Gallus gallus LANCL2, Uncharacterized protein [A0A1D5PY54]

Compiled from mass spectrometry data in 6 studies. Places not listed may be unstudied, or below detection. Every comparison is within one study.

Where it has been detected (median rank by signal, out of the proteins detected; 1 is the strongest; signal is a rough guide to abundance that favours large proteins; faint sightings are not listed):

* brain; #1200 of 6300 (1 study)
* midbrain; #1200 of 5800 (1 study)
* breast muscle; #710 of 1300 (1 study)
* DT40 cells; #1800 of 4100 (1 study)
* liver; #2600 of 5300 (1 study)

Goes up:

* chondrogenic micromass cultures from chicken embryonic limb bud chondroprogenitor cells; day 15 vs day 1 of chondrogenic culture: 2.8x (n=3)
* chondrogenic micromass cultures from chicken embryonic limb bud chondroprogenitor cells; day 6 vs day 1 of chondrogenic culture: 2.2x (n=3)